## Early LPS response of central carbon metabolites in AMPK-knockout mouse bone marrow-derived macrophages

Bone marrow-derived macrophages from AMPK-knockout mice were stimulated with lipopolysaccharide (LPS) for 3 h and compared with unstimulated knockout cells. AMPK is an energy-sensing kinase that responds to the AMP:ATP ratio and regulates catabolic metabolism. LPS acts through TLR4 to increase glycolysis. Targeted LC-MS measured glycolytic, pentose phosphate and TCA-cycle metabolites.

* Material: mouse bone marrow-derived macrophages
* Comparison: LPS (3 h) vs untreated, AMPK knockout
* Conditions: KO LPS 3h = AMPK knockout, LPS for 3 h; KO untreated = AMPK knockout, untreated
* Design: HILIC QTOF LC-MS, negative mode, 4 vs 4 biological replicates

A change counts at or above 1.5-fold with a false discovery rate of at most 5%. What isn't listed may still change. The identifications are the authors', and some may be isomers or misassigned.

Of 18 compounds compared, 2 were higher and none lower in “KO LPS 3h” than in “KO untreated”.

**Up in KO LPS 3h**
2-Phosphoglyceric acid or 3-Phosphoglyceric acid: 2.7x, 4/4 agree, q=0.006; Phosphoenolpyruvic acid: 2.6x, 4/4 agree, q=0.004.

After 3 h two lower-glycolysis intermediates, 2- or 3-phosphoglycerate and phosphoenolpyruvate, rise clearly, each about 2.6- to 2.7-fold.